# Pseudomonas aeruginosa Oxaloacetate decarboxylase (PA14_64440) [Q02FE6]

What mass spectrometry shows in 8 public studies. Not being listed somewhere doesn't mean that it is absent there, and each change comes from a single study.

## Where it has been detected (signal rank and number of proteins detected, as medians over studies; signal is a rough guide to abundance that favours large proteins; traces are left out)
pellicle biofilm: rank 580 of 1800 (1 study)
cultured cells: rank 790 of 2600 (7 studies, 550 to 1500)

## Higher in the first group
Pseudomonas aeruginosa PA14 cells grown in metal-replete chemically defined medium; 10 µM calprotectin vs untreated: 1.6× (n=5)
Pseudomonas aeruginosa UCBPP-PA14 cells in MOPS minimal medium; nutrient-replete growth vs 48 h nitrogen starvation: 4.2× (n=4)
Pseudomonas aeruginosa PA14 liquid cultures; 6 h vs 1 h of growth: 1.6× (n=4)